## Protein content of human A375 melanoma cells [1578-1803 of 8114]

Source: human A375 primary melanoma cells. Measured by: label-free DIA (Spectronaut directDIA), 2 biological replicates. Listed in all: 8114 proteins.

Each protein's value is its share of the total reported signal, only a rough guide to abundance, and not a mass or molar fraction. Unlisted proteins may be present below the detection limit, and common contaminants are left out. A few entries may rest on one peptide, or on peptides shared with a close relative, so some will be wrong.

| Gene | Share (%) |
| --- | --- |
| DDI2 | 0.011 |
| KRI1 | 0.011 |
| NIT1 | 0.011 |
| EIF2AK2 | 0.011 |
| NAT10 | 0.011 |
| KPNA1 | 0.011 |
| TSG101 | 0.011 |
| SP140L | 0.011 |
| PURA | 0.011 |
| PAPSS2 | 0.011 |
| ASPH | 0.011 |
| RAD51 | 0.011 |
| SYNM | 0.011 |
| ACAD9 | 0.011 |
| SMARCC2 | 0.011 |
| POLR2B | 0.011 |
| SMARCA4 | 0.011 |
| IK | 0.011 |
| SPARC | 0.011 |
| CPSF7 | 0.011 |
| SCAMP3 | 0.011 |
| PSME4 | 0.011 |
| U2SURP | 0.011 |
| DCTN3 | 0.011 |
| POLR2H | 0.011 |
| CLPP | 0.011 |
| DR1 | 0.011 |
| SEPHS1 | 0.011 |
| SEC23A | 0.011 |
| TTC1 | 0.011 |
| MESD | 0.011 |
| PITPNB | 0.011 |
| RAMAC | 0.011 |
| NOMO1 | 0.011 |
| SCRN1 | 0.011 |
| PES1 | 0.011 |
| PRKAR1A | 0.011 |
| SERPINB8 | 0.011 |
| STT3B | 0.011 |
| SURF4 | 0.011 |
| RMDN3 | 0.011 |
| SPR | 0.011 |
| MSH6 | 0.011 |
| MRPL23 | 0.011 |
| NUBP1 | 0.011 |
| ARL6IP5 | 0.011 |
| RMDN1 | 0.011 |
| PPIE | 0.011 |
| GLRX | 0.011 |
| SRP54 | 0.011 |
| EIF2B4 | 0.011 |
| SNX12 | 0.011 |
| NUP62 | 0.011 |
| CDC5L | 0.011 |
| AFG3L2 | 0.011 |
| EMG1 | 0.011 |
| UBE2Z | 0.011 |
| KIF1C | 0.011 |
| TIMM50 | 0.011 |
| SEC23B | 0.011 |
| WDR5 | 0.011 |
| TOMM7 | 0.011 |
| RAB1A | 0.011 |
| TBC1D15 | 0.011 |
| WDR43 | 0.011 |
| BCAT2 | 0.011 |
| TMA7 | 0.011 |
| BPNT1 | 0.011 |
| GPATCH4 | 0.011 |
| ARPC5L | 0.011 |
| SPATS2L | 0.01 |
| LYPLAL1 | 0.01 |
| FRMPD3 | 0.01 |
| DUSP12 | 0.01 |
| MRPS27 | 0.01 |
| UTP14A | 0.01 |
| TRA2A | 0.01 |
| NOP16 | 0.01 |
| TRIP13 | 0.01 |
| ACACA | 0.01 |
| GNA11 | 0.01 |
| TNPO3 | 0.01 |
| WIPF1 | 0.01 |
| TYRP1 | 0.01 |
| EHD1 | 0.01 |
| EPS15L1 | 0.01 |
| LANCL1 | 0.01 |
| PRKACA | 0.01 |
| HCCS | 0.01 |
| PTPN11 | 0.01 |
| NENF | 0.01 |
| NOP10 | 0.01 |
| SLC7A5 | 0.01 |
| WDR3 | 0.01 |
| SRGAP2 | 0.01 |
| PPP1CC | 0.01 |
| LAMTOR2 | 0.01 |
| GBE1 | 0.01 |
| SUPT5H | 0.01 |
| RALB | 0.01 |
| UAP1L1 | 0.01 |
| HAGH | 0.01 |
| EML3 | 0.01 |
| ATAD1 | 0.01 |
| STUB1 | 0.01 |
| RFC2 | 0.01 |
| NUP205 | 0.01 |
| PYM1 | 0.01 |
| SMU1 | 0.01 |
| SLK | 0.01 |
| CYB5B | 0.01 |
| DNAJC7 | 0.01 |
| SENP3 | 0.01 |
| RRP1B | 0.01 |
| UTP15 | 0.01 |
| PRPF40A | 0.01 |
| ALDH1A2 | 0.01 |
| AP3S1 | 0.01 |
| PRRC2C | 0.01 |
| XRCC1 | 0.01 |
| GEMIN5 | 0.01 |
| DCTPP1 | 0.01 |
| GYS1 | 0.01 |
| ARF6 | 0.01 |
| HS1BP3 | 0.01 |
| UBA6 | 0.01 |
| UBE2E2 | 0.01 |
| CTBP2 | 0.01 |
| ANKRD36/ANKRD36C/ANKRD36B | 0.01 |
| MCM5 | 0.01 |
| ARFIP1 | 0.01 |
| FOXK1 | 0.01 |
| CUL1 | 0.01 |
| FAM114A1 | 0.01 |
| PRPS1 | 0.0099 |
| NAA10 | 0.0099 |
| ACTR3B | 0.0099 |
| NUP107 | 0.0099 |
| ATP1B1 | 0.0099 |
| GIT1 | 0.0099 |
| MOCOS | 0.0099 |
| GSTK1 | 0.0099 |
| GNS | 0.0099 |
| RBM12B | 0.0099 |
| VPS4A | 0.0099 |
| NELFE | 0.0099 |
| HACD3 | 0.0098 |
| COX7C | 0.0098 |
| SMC1A | 0.0098 |
| GOT1L1 | 0.0098 |
| IMPDH1 | 0.0098 |
| LSM6 | 0.0098 |
| PPP4C | 0.0098 |
| KCTD15 | 0.0098 |
| ADSL | 0.0098 |
| FAHD2A | 0.0098 |
| MRE11 | 0.0097 |
| UBXN7 | 0.0097 |
| PTCD3 | 0.0097 |
| CSTF1 | 0.0097 |
| CDKN1C | 0.0097 |
| CBFB | 0.0097 |
| HK2 | 0.0097 |
| NUP35 | 0.0097 |
| NOSIP | 0.0097 |
| NUDCD1 | 0.0097 |
| NVL | 0.0097 |
| SERPINB9 | 0.0097 |
| UBE4B | 0.0097 |
| TMEM167A | 0.0096 |
| SOD3 | 0.0096 |
| GADD45GIP1 | 0.0096 |
| DLG1 | 0.0096 |
| DNAJC8 | 0.0096 |
| CSDE1 | 0.0096 |
| ZNF622 | 0.0096 |
| CD63 | 0.0096 |
| LARP7 | 0.0096 |
| UBE3A | 0.0096 |
| IMP3 | 0.0096 |
| CMAS | 0.0096 |
| RBM26 | 0.0096 |
| PITPNA | 0.0096 |
| AAAS | 0.0096 |
| SON | 0.0096 |
| NTPCR | 0.0096 |
| PDE6C | 0.0096 |
| TES | 0.0096 |
| QSOX1 | 0.0095 |
| PNKP | 0.0095 |
| NDUFB5 | 0.0095 |
| NCALD | 0.0095 |
| NUP160 | 0.0095 |
| MRPL46 | 0.0095 |
| BAG6 | 0.0095 |
| TP53I3 | 0.0095 |
| NXF1 | 0.0095 |
| SHC1 | 0.0095 |
| CELF1 | 0.0095 |
| PICALM | 0.0095 |
| THOC2 | 0.0095 |
| PCNX3 | 0.0095 |
| EIF2B2 | 0.0095 |
| CASP3 | 0.0095 |
| DYNC1I2 | 0.0095 |
| GTPBP4 | 0.0095 |
| NCKAP1 | 0.0095 |
| NUP54 | 0.0095 |
| GUK1 | 0.0095 |
| EEA1 | 0.0095 |
| PTGES | 0.0095 |
| RFC4 | 0.0095 |
| METAP1 | 0.0095 |
| PDPR | 0.0095 |
| SPCS1 | 0.0095 |
| EXOSC9 | 0.0095 |
| AMACR | 0.0095 |
| MELTF | 0.0095 |
| HIP1 | 0.0095 |
| BLM | 0.0094 |
| CDK11A | 0.0094 |
| SQSTM1 | 0.0094 |
| FAR1 | 0.0094 |
| RNASET2 | 0.0094 |
| ADGRF3 | 0.0094 |
| DYNLL1 | 0.0094 |